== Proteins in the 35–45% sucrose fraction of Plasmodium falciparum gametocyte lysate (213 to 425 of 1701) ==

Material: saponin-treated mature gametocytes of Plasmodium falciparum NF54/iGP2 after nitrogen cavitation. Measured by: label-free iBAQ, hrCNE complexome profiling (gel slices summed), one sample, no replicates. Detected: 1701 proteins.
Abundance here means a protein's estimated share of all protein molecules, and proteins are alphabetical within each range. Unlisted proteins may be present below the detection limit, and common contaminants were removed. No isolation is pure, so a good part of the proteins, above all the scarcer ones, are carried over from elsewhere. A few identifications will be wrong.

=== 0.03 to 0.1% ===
* APP – Aminopeptidase P
* CRT – Chloroquine resistance transporter
* LAP – Leucine aminopeptidase
* MSP2 – Merozoite surface protein 2
* P113 – Surface protein P113
* PCNA1 – Proliferating cell nuclear antigen 1
* pdx1 – Pyridoxal 5'-phosphate synthase subunit Pdx1
* PF3D7_0103200 – Nucleoside transporter 4
* PF3D7_0108800 – Mitochondrial carrier protein, putative
* PF3D7_0109300 – Elongation of fatty acids protein
* PF3D7_0109400 – Tubulin-specific chaperone A
* PF3D7_0109950 – Uncharacterized protein
* PF3D7_0214000 – T-complex protein 1 subunit theta
* PF3D7_0303900 – Phosphatidylethanolamine-binding protein, putative
* PF3D7_0306800 – CCT-beta
* PF3D7_0310400 – TVN-junction protein 1
* PF3D7_0312500 – Major facilitator superfamily-related transporter, putative
* PF3D7_0314000 – HSP20-like chaperone, putative
* PF3D7_0316800 – 40S ribosomal protein S15A, putative
* PF3D7_0317600 – 40S ribosomal protein S11, putative
* PF3D7_0320800 – ATP-dependent RNA helicase DDX6
* PF3D7_0405600 – TMEM33 domain-containing protein, putative
* PF3D7_0422400 – 40S ribosomal protein S19
* PF3D7_0501300 – Skeleton-binding protein 1
* PF3D7_0502400 – Merozoite surface protein 8
* PF3D7_0515700 – Glideosome-associated protein 40, putative
* PF3D7_0516200 – 40S ribosomal protein S11
* PF3D7_0517000 – 60S ribosomal protein L12, putative
* PF3D7_0520000 – 40S ribosomal protein S9, putative
* PF3D7_0522600 – Inner membrane complex protein
* PF3D7_0524000 – Karyopherin beta
* PF3D7_0525100 – Long-chain-fatty-acid--CoA ligase
* PF3D7_0530200 – Phosphoenolpyruvate/phosphate translocator
* PF3D7_0605900 – Elongation of fatty acids protein
* PF3D7_0608310 – Sorting assembly machinery 50 kDa subunit, putative
* PF3D7_0608700 – T-complex protein 1 subunit zeta
* PF3D7_0617000 – Mitochondrial import receptor subunit TOM40, putative
* PF3D7_0617800 – Histone H2A
* PF3D7_0618200 – Uncharacterized protein
* PF3D7_0619400 – Cell division cycle protein 48 homologue, putative
* PF3D7_0626700 – ATPase
* PF3D7_0628300.1 – Choline/ethanolaminephosphotransferase, putative
* PF3D7_0702400 – Small exported membrane protein 1
* PF3D7_0719700 – 40S ribosomal protein S10, putative
* PF3D7_0723200 – DUF8019 domain-containing protein
* PF3D7_0723900 – RNA-binding protein, putative
* PF3D7_0801400 – Uncharacterized protein
* PF3D7_0811200 – ER membrane protein complex subunit 1
* PF3D7_0813900 – 40S ribosomal protein S16, putative
* PF3D7_0823700 – Mitochondrial import receptor subunit TOM7, putative
* PF3D7_0828800 – GPI-anchored micronemal antigen
* PF3D7_0829200 – Prohibitin
* PF3D7_0913200 – Elongation factor 1-beta
* PF3D7_0914200 – Phospholipid or glycerol acyltransferase, putative
* PF3D7_0925900 – Parasitophorous vacuolar protein 5, putative
* PF3D7_0926400 – Monocarboxylate transporter, putative
* PF3D7_0928000.1 – Cytochrome c oxidase subunit 6B, putative
* PF3D7_0934500 – V-type proton ATPase subunit E, putative
* PF3D7_1003500 – 40S ribosomal protein S20e, putative
* PF3D7_1006800 – Single-strand telomeric DNA-binding protein GBP2, putative
* PF3D7_1016100 – Uncharacterized protein
* PF3D7_1021600 – Deoxyribose-phosphate aldolase
* PF3D7_1022500 – Citrate synthase
* PF3D7_1023700 – Uncharacterized protein
* PF3D7_1025800 – Uncharacterized protein
* PF3D7_1103100 – 60S acidic ribosomal protein P1, putative
* PF3D7_1103700 – Casein kinase II subunit beta
* PF3D7_1105000 – Histone H4
* PF3D7_1108500 – Succinate--CoA ligase
* PF3D7_1109900 – 60S ribosomal protein L36
* PF3D7_1113300 – UDP-galactose transporter, putative
* PF3D7_1114100.1 – Rhomboid-like protease
* PF3D7_1116500 – Folate transporter 2
* PF3D7_1117700 – GTP-binding nuclear protein
* PF3D7_1118200 – Heat shock protein 90, putative
* PF3D7_1121600 – Exported protein 1
* PF3D7_1124000 – Endoplasmic reticulum oxidoreductin, putative
* PF3D7_1125900 – XTBD domain-containing protein, putative
* PF3D7_1127000 – Protein phosphatase, putative
* PF3D7_1127500 – Protein disulfide-isomerase, putative
* PF3D7_1127600 – CRAL/TRIO domain-containing protein, putative
* PF3D7_1134100 – Protein disulfide isomerase
* PF3D7_1139900 – ER membrane protein complex subunit 8, putative
* PF3D7_1140100 – V-type proton ATPase subunit F
* PF3D7_1141600 – Dolichol-phosphate mannosyltransferase subunit 1
* PF3D7_1204300 – Eukaryotic translation initiation factor 5A
* PF3D7_1205600 – Tetratricopeptide repeat protein, putative
* PF3D7_1209200 – U6 snRNA-associated Sm-like protein LSm7, putative
* PF3D7_1209700 – Transmembrane protein
* PF3D7_1212000 – Glutathione peroxidase
* PF3D7_1212500 – Glycerol-3-phosphate 1-O-acyltransferase
* PF3D7_1215900 – Serpentine receptor, putative
* PF3D7_1224300 – Polyadenylate-binding protein
* PF3D7_1242300 – DUF7641 domain-containing protein
* PF3D7_1242700 – 40S ribosomal protein S17, putative
* PF3D7_1248300 – BAP29/BAP31 transmembrane domain-containing protein
* PF3D7_1251000 – HSP20-like chaperone, putative
* PF3D7_1302800 – 40S ribosomal protein S7
* PF3D7_1309100 – 60S ribosomal protein L24, putative
* PF3D7_1310500 – ER membrane protein complex subunit 7, putative
* PF3D7_1322000 – Nucleoside-diphosphatase, putative
* PF3D7_1322800 – Uncharacterized protein
* PF3D7_1323600 – Uncharacterized protein
* PF3D7_1323700 – Glideosome associated protein with multiple membrane spans 1
* PF3D7_1325200 – L-lactate dehydrogenase
* PF3D7_1328300 – Uncharacterized protein
* PF3D7_1340700 – Ras-related protein Rab-11B
* PF3D7_1341900 – V-type proton ATPase subunit D, putative
* PF3D7_1342100 – Aconitate hydratase
* PF3D7_1344800 – Aspartate carbamoyltransferase
* PF3D7_1345700 – Isocitrate dehydrogenase
* PF3D7_1347400 – Uncharacterized protein
* PF3D7_1349200 – Glutamate--tRNA ligase
* PF3D7_1353700 – Reactive oxygen species modulator 1, putative
* PF3D7_1362000 – Cytochrome c oxidase subunit ApiCOX24, putative
* PF3D7_1366500 – Nucleoside diphosphate kinase
* PF3D7_1402200 – Cytochrome c oxidase subunit ApiCOX19, putative
* PF3D7_1403700 – Translocation associated membrane protein, putative
* PF3D7_1404100 – Cytochrome c, putative
* PF3D7_1404200 – Uncharacterized protein
* PF3D7_1409800 – CUGBP Elav-like family member 2, putative
* PF3D7_1410000 – ER membrane protein complex subunit 2
* PF3D7_1413900 – DnaJ protein, putative
* PF3D7_1421200 – 40S ribosomal protein S25
* PF3D7_1425700 – Uncharacterized protein
* PF3D7_1428300 – Proliferation-associated protein 2g4, putative
* PF3D7_1431600 – Succinate--CoA ligase
* PF3D7_1433600 – Signal peptidase complex subunit 1
* PF3D7_1435000 – Cytochrome c oxidase assembly protein COX15, putative
* PF3D7_1441200 – 60S ribosomal protein L1, putative
* PF3D7_1443900 – Heat shock protein 90, putative
* PF3D7_1451800 – Sortilin
* PF3D7_1453300 – Yos1-like protein, putative
* PF3D7_1455400 – Hemolysin III
* PF3D7_1458100 – Protein PET117, putative
* PF3D7_1460600 – Inner membrane complex sub-compartment protein 3
* PF3D7_1465900 – 40S ribosomal protein S3
* PF3D7_1468700 – RNA helicase
* PF3D7_1470400 – Mitochondrial pyruvate carrier
* PF3D7_1472600 – Protein disulfide-isomerase
* PF3D7_1474900 – Trailer hitch homolog, putative
* PF92 – Merozoite surface protein P92
* PFF0160c – Dihydroorotate dehydrogenase (quinone), mitochondrial
* PLSCR – Phospholipid scramblase
* PMII – Plasmepsin II
* RPS12 – Small ribosomal subunit protein eS12
* RPS3A – Small ribosomal subunit protein eS1
* SERA5 – Serine-repeat antigen protein 5
* SHMT – Serine hydroxymethyltransferase
* TPI – Triosephosphate isomerase

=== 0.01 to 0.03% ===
* CDPK1 – Calcium-dependent protein kinase 1
* ISN1 – IMP-specific 5'-nucleotidase 1
* PF3D7_0108000 – Proteasome subunit beta
* PF3D7_0110700 – Chromatin assembly factor 1 protein WD40 domain, putative
* PF3D7_0114000 – Exported protein family 1
* PF3D7_0204200 – Uncharacterized protein
* PF3D7_0210700 – Syntaxin, Qa-SNARE family
* PF3D7_0213700 – Protein FAM136A
* PF3D7_0217800 – 40S ribosomal protein S26
* PF3D7_0219100 – Saccharopine dehydrogenase, putative
* PF3D7_0219400.1 – Ribosome associated membrane protein RAMP4, putative
* PF3D7_0318100 – Stomatin-like protein, putative
* PF3D7_0320300 – T-complex protein 1 subunit epsilon
* PF3D7_0424600 – PRESAN domain-containing protein
* PF3D7_0501500 – Rhoptry-associated protein 3
* PF3D7_0517300 – Serine/arginine-rich splicing factor 1
* PF3D7_0524700 – Mitochondrial import receptor subunit TOM22, putative
* PF3D7_0608400 – Uncharacterized protein
* PF3D7_0608500 – Proteasome subunit alpha type-2, putative
* PF3D7_0610400 – Histone H3
* PF3D7_0614500 – 60S ribosomal protein L19
* PF3D7_0618600 – Rhomboid protease ROM10
* PF3D7_0624000 – Phosphotransferase
* PF3D7_0719600 – 60S ribosomal protein L11a, putative
* PF3D7_0828000 – Rhomboid-like protease
* PF3D7_0903100 – Protein RER1
* PF3D7_0909600 – Uncharacterized protein
* PF3D7_0915400 – Probable ATP-dependent 6-phosphofructokinase
* PF3D7_0920500 – ADP-ribosylation factor, putative
* PF3D7_0923900 – Polyadenylate-binding protein 2, putative
* PF3D7_1014700 – Prohibitin
* PF3D7_1024800 – Exported protein 3
* PF3D7_1027800 – 60S ribosomal protein L3
* PF3D7_1034900 – Methionine--tRNA ligase
* PF3D7_1105400 – 40S ribosomal protein S4
* PF3D7_1118000 – Uncharacterized protein
* PF3D7_1132200 – T-complex protein 1 subunit alpha
* PF3D7_1133400 – Apical membrane antigen 1
* PF3D7_1222100 – Uncharacterized protein
* PF3D7_1223100 – cAMP-dependent protein kinase regulatory subunit
* PF3D7_1230400 – ATP-dependent protease subunit ClpQ
* PF3D7_1246800 – Signal recognition particle receptor subunit beta
* PF3D7_1323100 – 60S ribosomal protein L6, putative
* PF3D7_1338200 – 60S ribosomal protein L6, putative
* PF3D7_1338300 – Elongation factor 1-gamma, putative
* PF3D7_1348800 – E1-E2 ATPase, putative
* PF3D7_1358800 – 40S ribosomal protein S15
* PF3D7_1362200 – RuvB-like helicase
* PF3D7_1407200 – t-SNARE coiled-coil homology domain-containing protein
* PF3D7_1408600 – 40S ribosomal protein S8
* PF3D7_1410600 – Protein-synthesizing GTPase
* PF3D7_1426900 – Cytochrome b-c1 complex subunit 6
* PF3D7_1431100 – PhIL1 interacting protein PIP2
* PF3D7_1431700 – 60S ribosomal protein L14, putative
* PF3D7_1437700 – Succinyl-CoA ligase, putative
* PF3D7_1446900 – Glutaminyl-peptide cyclotransferase, putative
* PF3D7_1456300 – Uncharacterized protein
* PF3D7_1459800 – Bax inhibitor 1, putative
* PF3D7_1460700 – 60S ribosomal protein L27
* PF3D7_1462600 – Uncharacterized protein
* PF3D7_1470900 – Proteasome subunit beta
* PFD0725c – ATPase ASNA1 homolog
* PIMMS43 – Ookinete surface protein PIMMS43